== RHTO_01560 (Fumarate reductase flavoprotein subunit) in Rhodotorula toruloides ==

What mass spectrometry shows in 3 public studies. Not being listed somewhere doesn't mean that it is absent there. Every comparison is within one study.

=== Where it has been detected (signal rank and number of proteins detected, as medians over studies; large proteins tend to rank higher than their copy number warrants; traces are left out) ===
* cultured cells  rank 530 of 2800 (3 studies, 210 to 540)

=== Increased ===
* Rhodotorula toruloides CBS 14 cells grown in batch bioreactor cultures under nitrogen limitation; xylose vs glucose as sole carbon source: 3.8× (n=3)
* Rhodotorula toruloides cells grown on xylose in batch bioreactors; 120 h stationary phase vs 48 h exponential phase: 1.6× (n=3)
* Rhodotorula toruloides cells grown on xylose in batch bioreactors; 168 h late stationary phase vs 48 h exponential phase: 1.7× (n=3)
* Rhodotorula toruloides CCT 7815 cells grown in batch bioreactors in chemically defined mineral medium; xylose vs glucose as carbon source, exponential phase: 6.1× (n=2)

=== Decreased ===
* Rhodotorula toruloides cells grown on xylose in batch bioreactors; adapted strain with 20 mmol/L H2O2 (171 h) vs parental strain without H2O2 (168 h), both in late stationary phase: 1.6× (n=3)